Title: moesin (NP_001376296.1), Gallus gallus

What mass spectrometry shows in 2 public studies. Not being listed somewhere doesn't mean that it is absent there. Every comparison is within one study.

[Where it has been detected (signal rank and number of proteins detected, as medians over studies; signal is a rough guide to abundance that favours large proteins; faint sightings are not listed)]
DF-1 cells (Gallus gallus with Infectious bursal disease virus) | #25 of 2900 (1 study)
DF-1 cells | #31 of 2800 (1 study)
upper beak epithelium | #850 of 1500 (1 study)